**RACK1, Small ribosomal subunit protein RACK1, Gallus gallus**

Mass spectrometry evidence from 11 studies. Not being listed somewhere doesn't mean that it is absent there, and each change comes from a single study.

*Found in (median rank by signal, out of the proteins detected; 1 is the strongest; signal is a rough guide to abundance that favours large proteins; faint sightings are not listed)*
  midbrain	#22 of 5800 (1 study)
  DT40 cells	#66 of 5100 (2 studies, 29 to 100)
  egg tooth	#50 of 1400 (1 study)
  upper beak epithelium	#52 of 1500 (1 study)
  brain	#110 of 6300 (1 study)
  DF-1 cells	#77 of 2800 (1 study)
  DF-1 cells (Gallus gallus with Infectious bursal disease virus)	#80 of 2900 (1 study)
  liver	#200 of 3300 (2 studies)
  embryonic fibroblasts	#280 of 2300 (1 study)
  bursa of Fabricius (Gallus gallus with Reticuloendotheliosis virus)	#560 of 5600 (1 study)
  skeletal muscle	#270 of 1000 (1 study)

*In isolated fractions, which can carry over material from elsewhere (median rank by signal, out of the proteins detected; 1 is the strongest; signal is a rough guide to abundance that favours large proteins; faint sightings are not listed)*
  DT40 cells, chromatin	#220 of 4200 (1 study)
  pectoralis major muscle, sarcoplasmic reticulum	#490 of 1700 (1 study)